## CBP4 – Assembly factor CBP4, Saccharomyces cerevisiae

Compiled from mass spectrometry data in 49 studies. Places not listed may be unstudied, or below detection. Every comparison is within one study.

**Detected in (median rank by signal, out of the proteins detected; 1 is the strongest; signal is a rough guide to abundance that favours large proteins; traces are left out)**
• colonies  no. 1200 of 2500 (1 study)
• cultured cells  no. 1700 of 3700 (34 studies, middle half 1100 to 2200)

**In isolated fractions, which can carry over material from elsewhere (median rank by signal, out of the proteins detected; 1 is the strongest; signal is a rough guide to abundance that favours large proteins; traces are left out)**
• cultured cells, mitochondria  no. 220 of 2700 (6 studies, 120 to 780)
• cultured cells, ER membranes, Elo3 immunoisolation  no. 530 of 2100 (1 study)
• cultured cells, ER membranes, Rtn1 immunoisolation  no. 560 of 2300 (1 study)

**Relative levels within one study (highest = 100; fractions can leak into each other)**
• fractions of cultured cells: ER membranes, Rtn1 immunoisolation 100, carbonate-washed membranes 73, crude membranes 29, whole 21

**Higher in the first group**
• tunicamycin (4 h) vs untreated — wild-type Saccharomyces cerevisiae cells grown in SCD medium — 2.3× (n=4)
• rpn4 deletion vs wild type, both untreated — wild-type Saccharomyces cerevisiae cells grown in SCD medium — 2× (n=4)
• nitrogen limitation (C/N 30) vs carbon limitation — Saccharomyces cerevisiae chemostat cultures at dilution rate 0.2 per hour — 2.7× (n=2)
• nitrogen limitation (C/N 50) vs carbon limitation — Saccharomyces cerevisiae chemostat cultures at dilution rate 0.2 per hour — 3.2× (n=2)
• nitrogen limitation (C/N 115) vs carbon limitation — Saccharomyces cerevisiae chemostat cultures at dilution rate 0.2 per hour — 2.8× (n=2)
• 2 h glycerol at 37°C vs glucose, wild type — Saccharomyces cerevisiae BY4741 cells — 2.2× (n=4)
• ethanol vs glucose as carbon source, wild type — Saccharomyces cerevisiae cells — 5.9× (n=4)
• oleate vs glucose as carbon source — whole cells of Saccharomyces cerevisiae strain BY4741 — 2.1× (n=4)

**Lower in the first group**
• replicatively aged vs young cells, both under caloric restriction — whole-cell extracts of Saccharomyces cerevisiae cells sorted by replicative age — 5.5× (n=3)
• Hsf1 depletion with Msn2/Msn4 deletion vs control strain, at 37 °C for 30 min — Saccharomyces cerevisiae anchor-away strain cells — 1.7× (n=3)
• 2 h recovery vs YPE growth, wild type — Saccharomyces cerevisiae cells — 1.9× (n=3)
• desiccated and rehydrated soluble fraction vs total lysate — clarified lysate of Saccharomyces cerevisiae BY4742 cells from log-phase culture — 2.7× (n=3)

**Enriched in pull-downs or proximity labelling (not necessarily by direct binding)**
• GFP-Mrp17 pull-down vs GFP alone — anti-GFP pull-downs from Saccharomyces cerevisiae cells expressing GFP, induced with galactose for 5 h — quantified only in GFP-Mrp17 (n=4)
• V5-Pdr3 pull-down vs untagged control, both under import stress — anti-V5 pull-downs of V5-Pdr3 from W303 yeast cells vs anti-V5 pull-downs from W303 yeast cells (no V5 tag control) — 3.1× (n=2)
• Mic60-PA pull-down vs untagged wild-type control — Protein A affinity purifications from Saccharomyces cerevisiae mitochondria — 65× (n=4)
• Psd1-His vs untagged wild type — Psd1-His containing complexes from mitochondria of Saccharomyces cerevisiae — 5.4× (n=4)
• intermembrane space APEX vs no APEX, wild type — streptavidin pull-downs of biotinylated proteins from isolated mitochondria of Saccharomyces cerevisiae — quantified only in WT IMS-APEX (n=4)

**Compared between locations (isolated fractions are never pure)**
• Elo3-isolated ER membranes vs whole cell lysate — Saccharomyces cerevisiae cells expressing Elo3 bait grown in SCD complete medium — 6.2× higher (n=3)
• Rtn1-isolated ER membranes vs whole cell lysate — Saccharomyces cerevisiae cells expressing Rtn1 bait grown in SCD complete medium — 7.1× higher (n=3)

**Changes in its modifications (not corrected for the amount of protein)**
• S85 phosphorylation (P37267): nitrogen starvation vs exponential growth, wild type — Saccharomyces cerevisiae wild-type cells grown in synthetic dextrose complete medium — 2.1× lower (n=6)